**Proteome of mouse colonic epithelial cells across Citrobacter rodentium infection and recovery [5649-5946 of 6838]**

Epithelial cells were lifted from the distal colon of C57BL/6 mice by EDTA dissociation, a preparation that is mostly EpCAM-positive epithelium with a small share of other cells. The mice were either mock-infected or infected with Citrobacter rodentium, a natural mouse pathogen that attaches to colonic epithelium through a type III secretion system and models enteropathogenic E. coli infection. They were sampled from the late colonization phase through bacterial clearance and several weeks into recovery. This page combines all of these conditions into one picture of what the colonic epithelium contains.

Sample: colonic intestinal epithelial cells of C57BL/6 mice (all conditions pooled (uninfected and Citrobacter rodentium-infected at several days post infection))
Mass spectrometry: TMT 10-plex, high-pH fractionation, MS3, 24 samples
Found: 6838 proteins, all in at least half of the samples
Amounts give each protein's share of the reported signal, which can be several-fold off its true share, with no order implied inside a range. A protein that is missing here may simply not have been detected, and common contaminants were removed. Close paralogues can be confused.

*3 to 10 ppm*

Aatf
Abca1
Abcc10
Abhd4
Abl1
Abo
Actr5
Adi1
Agfg2
Alg14
Ankrd27
Ankrd40
Ano7
Aqp1
Arhgef28
Ark2n
Arl6ip4
Arl6ip6
Atf2
Atm
B4galt5
Banp
Bloc1s2
Bnip3l
Bod1
Borcs8
Brcc3
Bri3
Brwd3
Cables1
Camk1
Ccdc167
Ccl6
Ccnh
Cdc42se1
Cdk2
Cdk6
Cdkal1
Cgas
Chd1l
Chpt1
Ciao2b
Clasrp
Clcn7
Clec3b
Cmc4
Col1a2
Commd4
Cox11
Creld1
Crtc2
Daxx
Defa29
Dipk2a
Dnaja4
Dnajb9
Dnajc17
Dock2
Dok1
Dqx1
Dvl3
Eaf1
Elp5
Eml3
Eri1
F13a1
Fabp1
Fbxl8
Fbxo4
Fbxw11
Fer
Fermt3
Fgl2
Fhip2b
Fos
Foxo1
Fto
Gan
Gata6
Gmpr
Gpalpp1
Gspt2
Gstm7
Gtf2h2
Gtf2h4
Gulp1
H2ac20
H2bc21
Heatr6
Hmox1
Hnf1a
Hoxb13
Hp
Hs6st1
Hspb6
Idnk
Ifit2
Ifit3
Ifitm2
Ifrd1
Ihh
Ikbip
Ikbke
Incenp
Ing4
Inpp5d
Irf1
Itga7
Itgal
Itln1
Itpr1
Kbtbd11
Kif2c
Kmt5c
Kntc1
Kxd1
Lcn2
Lcorl
Lig4
Lin37
Lin54
Lipt1
Lipt2
Lrp6
Lrrc26
Lrrc41
Ly6d
Lyrm2
Lzts3
Macir
Map2k7
Map4k3
Map4k5
Marchf6
Mast2
Mcrs1
Med21
Med22
Med27
Men1
Mettl3
Mgme1
Mif4gd
Mon1b
Mospd1
Mrps18c
Mterf4
Mtfmt
Mtfr1
Mtmr7
Naa20
Nabp2
Nccrp1
Ncoa1
Nek3
Nfic
Ngdn
Nid1
Nkap
Nme6
Noct
Nom1
Npc1l1
Nr2f2
Nrip1
Osbpl6
Otud3
Pank1
Paqr4
Pdcl
Pdss1
Perp
Pex10
Pgap2
Pgcka1
Phf23
Pinx1
Pipox
Plcg2
Plpp6
Pltp
Plxna1
Pno1
Polr1g
Pphln1
Ppp1cc
Ppp1r11
Ppp4r3b
Prnp
Ptcd1
Ptgs1
Ptpn18
Ptpn2
Pttg1ip
Pus7
Uncharacterized protein KIAA1143 homolog (Q8K039)
Uncharacterized protein C1orf21 homolog (Q8K207)
Rab31
Rabep1
Racgap1
Rap2a
Rap2b
Rbsn
Rcc1l
Reg3b
Rnase4
Rnd3
Rnf128
Rnf2
Rnf5
Rnft1
Sbf2
Scamp4
Scnn1a
Sdcbp
Setd1b
Sgf29
Sh2b1
Sharpin
Slc12a8
Slc25a19
Slc25a36
Slc27a1
Slc66a2
Smarcad1
Smc1b
Smg6
Smg7
Smg8
Smg9
Smpdl3b
Sox13
Spart
Spn
Spns1
Srgap1
Sst
St7
Stat2
Stau2
Taf3
Taf9
Taok2
Tc2n
Tcf7l2
Tdg
Tfcp2l1
Themis3
Thg1l
Tlcd3a
Tle3
Tle5
Tm2d2
Tmem129
Tmem143
Tmem208
Tmem222
Tmtc2
Tnik
Tnip1
Tnrc18
Topbp1
Traf2
Traf7
Trappc1
Trmt11
Tspan14
Tspan3
Tspan7
Tsr2
Ttyh2
Tuba1a
Txnip
Tyms
Ube2j2
Ugt2b17
Uimc1
Uqcc5
Usp36
Vma12
Vps37b
Wbp2
Wdr41
Wdr59
Wdr74
Wdr83
Xiap
Ybx2
Yeats4
Zdhhc23
Zfand1
Zfp292
Zfyve27
Znf106
Znf24
Znf280c
Znf593
Znf652